## Fermitin family homolog 2 (Fermt2) in Mus musculus [Q8CIB5] (entries 1 to 181 of 362)

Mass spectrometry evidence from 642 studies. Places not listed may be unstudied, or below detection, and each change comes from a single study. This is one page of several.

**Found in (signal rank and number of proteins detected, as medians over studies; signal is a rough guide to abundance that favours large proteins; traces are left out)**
- glomeruli [#43 of 9700 (1 study)]
- mesangial cells [#34 of 3500 (1 study)]
- kidney glomerulus [#97 of 8800 (1 study)]
- glomerular endothelial cells [#73 of 4000 (1 study)]
- liver endothelial cells [#90 of 4100 (1 study)]
- liver sinusoidal endothelial cells [#130 of 6500 (1 study)]
- aortic root [#110 of 2400 (1 study)]
- middle cerebral artery [#83 of 1100 (1 study)]
- podocytes [#200 of 5500 (2 studies, 69 to 320)]
- thoracic aorta [#180 of 4400 (2 studies, 160 to 190)]
- aorta [#170 of 2800 (6 studies, 140 to 480)]
- circle of Willis [#220 of 4000 (1 study)]
- small mesenteric artery [#130 of 1100 (1 study)]
- lung [#280 of 5000 (22 studies, middle half 190 to 390)]
- glomerulus [#260 of 4200 (5 studies, 110 to 610)]
- superior mesenteric artery [#210 of 2400 (1 study)]
- alveolar type 2 cells [#280 of 3700 (1 study)]
- diaphragm [#370 of 6100 (1 study)]
- spinal cord stem cell cultures [#340 of 4900 (1 study)]
- pericytes [#350 of 5000 (1 study)]
- aortic arch [#210 of 1700 (3 studies, 120 to 290)]
- brain endothelial cells [#290 of 3100 (7 studies, 250 to 740)]
- cortical astrocytes [#340 of 3900 (2 studies, 170 to 500)]
- embryo head [#480 of 7400 (1 study)]
- colon (Mus musculus with Citrobacter rodentium) [#420 of 4700 (1 study)]
- lung fibroblasts [#520 of 7100 (1 study)]
- spinal cord neural stem cells [#480 of 5400 (1 study)]
- stomach [#570 of 7700 (3 studies, 500 to 600)]
- pulmonary artery smooth muscle cells [#330 of 2200 (1 study)]
- B16 cells [#520 of 5600 (1 study)]
- MH22a cells [#560 of 6300 (1 study)]
- skin fibroblasts [#540 of 5400 (1 study)]
- cecum [#480 of 4200 (1 study)]
- granulosa cells [#430 of 3200 (1 study)]
- peripheral nerve [#410 of 2900 (1 study)]
- colon [#440 of 3300 (12 studies, middle half 340 to 690)]
- flexor digitorum brevis muscle [#320 of 1700 (1 study)]
- gastric epithelial cells [#520 of 4400 (1 study)]
- heart left ventricle [#400 of 2500 (8 studies, middle half 310 to 460)]
- tenocytes [#660 of 6200 (1 study)]
- left atrium [#610 of 5300 (2 studies, 450 to 760)]
- large intestine [#720 of 7300 (1 study)]
- cardiac outflow tract [#670 of 6200 (1 study)]
- kidney (Mus musculus with Mouse kidney parvovirus) [#390 of 2100 (1 study)]
- right atrium [#630 of 5500 (2 studies, 490 to 770)]
- ML-1 cells [#720 of 7000 (1 study)]
- B16-F10 cells [#770 of 7400 (1 study)]
- subcutaneous adipose tissue [#710 of 6200 (2 studies, 550 to 870)]
- forebrain [#800 of 7600 (1 study)]
- carotid artery [#160 of 300 (1 study)]
- ovary [#780 of 6900 (2 studies, 400 to 1200)]
- forepaw [#590 of 3500 (1 study)]
- heart infarct border zone [#540 of 2900 (1 study)]
- cardiac endothelial cells [#480 of 2100 (1 study)]
- kidney [#790 of 5100 (27 studies, middle half 560 to 1000)]
- embryonic fibroblasts [#790 of 5000 (25 studies, middle half 580 to 980)]
- epididymal white adipose tissue [#780 of 4800 (5 studies, 190 to 1600)]
- distal colon [#880 of 6000 (1 study)]
- intestinal smooth muscle [#360 of 960 (1 study)]
- lymph node fibroblastic reticular cells [#610 of 2800 (1 study)]
- calvarial osteoblasts [#820 of 4800 (1 study)]
- spermatocytes [#990 of 7000 (1 study)]
- heart [#690 of 3400 (35 studies, middle half 500 to 940)]
- visceral adipose tissue [#940 of 6300 (2 studies, 610 to 1300)]
- posterior presomitic mesoderm [#1000 of 7400 (1 study)]
- dorsal root ganglion [#1100 of 7900 (3 studies, 380 to 1300)]
- nucleus pulposus [#780 of 4300 (1 study)]
- right ventricle [#830 of 4800 (4 studies, 450 to 1000)]
- kidney tubules [#950 of 6100 (2 studies, 820 to 1100)]
- left ventricle [#840 of 4700 (6 studies, 550 to 1100)]
- rectus femoris muscle [#640 of 2700 (1 study)]
- somites [#1100 of 7500 (1 study)]
- colon epithelial cells [#1000 of 6800 (3 studies, 700 to 2100)]
- spleen [#1000 of 7000 (10 studies, middle half 620 to 1500)]
- bEnd.3 cells [#900 of 5300 (2 studies, 660 to 1100)]
- NSC-34 cells [#1000 of 6300 (1 study)]
- gonadal adipose tissue [#1000 of 6400 (1 study)]
- anterior presomitic mesoderm [#1100 of 7500 (1 study)]
- TtT/GF cells [#570 of 2000 (1 study)]
- cancer-associated fibroblasts [#970 of 5500 (1 study)]
- muscle [#770 of 3500 (2 studies, 530 to 1000)]
- sciatic nerve [#970 of 5500 (6 studies, 290 to 1100)]
- thalamus [#1200 of 8800 (1 study)]
- adipose tissue [#1100 of 6500 (1 study)]
- subcutaneous white adipose tissue [#1100 of 6100 (3 studies, 870 to 1100)]
- skeletal muscle [#820 of 3600 (13 studies, middle half 700 to 1400)]
- small intestine [#1100 of 6000 (2 studies, 360 to 1800)]
- cardiomyocytes [#550 of 1600 (4 studies, 120 to 700)]
- fibroblasts [#1100 of 6400 (2 studies, 500 to 1700)]
- lung neutrophils [#870 of 3800 (1 study)]
- ileum [#570 of 1600 (3 studies, 560 to 1100)]
- brown adipose tissue [#890 of 3800 (12 studies, middle half 430 to 1100)]
- head [#1100 of 5800 (1 study)]
- extensor digitorum longus muscle [#840 of 3400 (2 studies, 360 to 1300)]
- LLC cells [#1100 of 5500 (1 study)]
- cortico-hippocampal neurons [#900 of 3800 (1 study)]
- gastruloids [#1100 of 5000 (1 study)]
- back skin [#890 of 3600 (1 study)]
- ventral tegmental area [#840 of 3200 (1 study)]
- mammary xenograft tumor (Homo sapiens with Mus musculus) [#1300 of 8100 (1 study)]
- proximal colon [#1200 of 5900 (1 study)]
- midbrain [#1100 of 5100 (1 study)]
- ileum (Mus musculus with Schistosoma mansoni) [#500 of 1100 (1 study)]
- gonadal white adipocytes [#1400 of 7600 (1 study)]
- reprogrammed hepatocytes [#990 of 3800 (1 study)]
- tibialis anterior muscle [#710 of 2000 (3 studies, 500 to 1100)]
- prostate [#900 of 3100 (2 studies)]
- intestine [#1300 of 6000 (4 studies, 1100 to 2700)]
- astrocytes [#1400 of 6800 (2 studies, 1200 to 1500)]
- late 1-cell embryo [#1200 of 5200 (2 studies, 1100 to 1400)]
- late 2-cell embryo [#1200 of 5200 (2 studies, 1100 to 1300)]
- hippocampal neurons [#1400 of 7300 (2 studies, 510 to 2400)]
- soleus muscle [#1100 of 4200 (7 studies, 420 to 1600)]
- neural progenitor cells [#1200 of 4600 (2 studies, 870 to 1400)]
- cortical thymic epithelial cells [#920 of 2900 (1 study)]
- jejunum [#1300 of 5400 (3 studies, 1300 to 1700)]
- GT1-7 cells [#1000 of 3700 (1 study)]
- MPC3 cells [#870 of 2500 (1 study)]
- cortical GFP-negative cells [#1100 of 3900 (2 studies, 1000 to 1100)]
- liver [#1200 of 4800 (86 studies, middle half 910 to 1600)]
- CT26 cells [#800 of 2100 (1 study)]
- MII oocytes [#1300 of 5200 (3 studies, 1200 to 1300)]
- kidney cortex [#730 of 1700 (1 study)]
- lung tumor [#1300 of 5000 (2 studies, 390 to 2200)]
- iKras PDAC cells [#1300 of 5100 (1 study)]
- cerebral microvessels [#880 of 2300 (1 study)]
- retinal progenitor cells [#1300 of 4700 (1 study)]
- E0771 cells [#1500 of 6000 (1 study)]
- Hepa 1-6 cells [#1700 of 7800 (1 study)]
- hepatocytes [#1500 of 6600 (3 studies, 930 to 3300)]
- cortical neurons (Mus musculus with West Nile virus) [#1300 of 4800 (1 study)]
- muscle stem cells [#1500 of 5900 (2 studies, 280 to 2700)]
- NIH-3T3 cells [#1400 of 5300 (6 studies, 980 to 2200)]
- prefrontal cortex [#1500 of 5600 (4 studies, 930 to 1900)]
- cortical cultures [#1300 of 4200 (1 study)]
- embryo [#1500 of 5400 (2 studies, 1300 to 1600)]
- oocytes [#1100 of 2800 (6 studies, 620 to 2800)]
- brain [#1400 of 5000 (43 studies, middle half 1200 to 1800)]
- lens [#1100 of 3100 (2 studies, 900 to 1300)]
- neural stem cells [#1200 of 3700 (4 studies, 240 to 1700)]
- C2C12 cells [#1600 of 6100 (2 studies, 1500 to 1700)]
- CLU177 cells [#1300 of 4100 (1 study)]
- 3T3-L1 adipocytes [#1100 of 3000 (1 study)]
- oocytes and preimplantation embryos [#1100 of 2600 (1 study)]
- cortex [#1300 of 4200 (3 studies, 1200 to 3400)]
- cerebrospinal fluid [#1100 of 2800 (1 study)]
- 8-cell embryo [#1300 of 3900 (2 studies, 1200 to 1400)]
- C2C12 myoblasts [#860 of 1700 (1 study)]
- 4-cell embryo [#1300 of 3600 (2 studies)]
- synovial fluid [#930 of 2000 (1 study)]
- corpus callosum [#1500 of 5100 (2 studies)]
- submandibular gland [#1300 of 3900 (1 study)]
- cerebral cortex [#1500 of 4500 (15 studies, middle half 1200 to 1800)]
- gastrocnemius muscle [#1200 of 3100 (6 studies, 1000 to 1500)]
- hypothalamus [#1700 of 6000 (7 studies, 1600 to 3700)]
- mini-oocytes [#1700 of 6000 (1 study)]
- quadriceps muscle [#1300 of 3100 (3 studies, 860 to 1700)]
- embryonic stem cells [#1600 of 4900 (26 studies, middle half 970 to 2100)]
- cortical neurons [#1700 of 5800 (6 studies, 1300 to 2900)]
- colon epithelium (Mus musculus with Citrobacter rodentium) [#1800 of 6300 (1 study)]
- neocortex [#1600 of 5100 (1 study)]
- cortical cultures (Mus musculus with Human alphaherpesvirus 1) [#1500 of 4100 (1 study)]
- pancreas [#1900 of 7000 (3 studies, 1500 to 2400)]
- hippocampus [#1600 of 4400 (38 studies, middle half 1400 to 2000)]
- striatum [#1700 of 5400 (8 studies, middle half 1300 to 2300)]
- triceps brachii muscle [#1100 of 2000 (1 study)]
- tendon [#1300 of 3000 (2 studies, 1200 to 1300)]
- N9 microglia [#1900 of 6300 (1 study)]
- tail tendon [#1200 of 2300 (1 study)]
- full-grown oocytes [#1400 of 3200 (2 studies, 1300 to 1400)]
- paw skin [#2000 of 6900 (2 studies, 1600 to 2500)]
- nucleus accumbens [#1500 of 3600 (2 studies, 1200 to 1700)]
- 2-cell embryo [#1200 of 2200 (1 study)]
- neuroblastoma tumor [#2200 of 8200 (2 studies, 1900 to 2500)]
- cerebellum [#1700 of 4500 (10 studies, middle half 1600 to 1800)]
- sublingual gland [#1600 of 3900 (1 study)]
- C2C12 myotubes [#1500 of 3700 (4 studies, 840 to 2200)]
- blood plasma [#1200 of 2400 (1 study)]
- spinal cord [#1500 of 3300 (5 studies, 1100 to 1500)]
- MEF cells [#1800 of 5100 (1 study)]
- testis [#1900 of 5500 (8 studies, middle half 1700 to 2400)]